RBL1 (RB transcriptional corepressor like 1) in Gallus gallus

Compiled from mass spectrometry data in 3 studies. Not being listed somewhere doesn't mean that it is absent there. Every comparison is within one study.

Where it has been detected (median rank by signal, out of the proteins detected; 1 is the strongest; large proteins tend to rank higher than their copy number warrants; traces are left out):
- DT40 cells [no. 1400 of 4100 (1 study)]
- bursa of Fabricius (Gallus gallus with Reticuloendotheliosis virus) [no. 2600 of 5600 (1 study)]
- midbrain [no. 2900 of 5800 (1 study)]

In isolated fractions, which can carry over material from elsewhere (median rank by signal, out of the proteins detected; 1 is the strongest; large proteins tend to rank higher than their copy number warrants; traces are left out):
- DT40 cells, chromatin [no. 1700 of 5700 (1 study)]